# PA 32:2

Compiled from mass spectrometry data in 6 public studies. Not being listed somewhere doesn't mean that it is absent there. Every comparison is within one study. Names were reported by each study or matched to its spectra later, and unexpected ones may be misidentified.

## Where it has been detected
- liver (Mus musculus)  2 studies
- liver (Homo sapiens)  1 study
- hepatocytes (Homo sapiens)  1 study
- cerebral cortex (Mus musculus)  1 study
- skeletal muscle (Mus musculus)  1 study
- CH12 cells (Mus musculus)  1 study
- Neuro2A cells (Mus musculus)  1 study

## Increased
- aged (112 weeks) vs young (8 weeks) — cerebral cortex of male C57BL/6J mice — 1.6× (n=5)

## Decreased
- high-fat diet vs control diet after lactation, control diet from mother and during lactation — liver of adult male C57BL/6JRcc mice — 1.5× (n=3)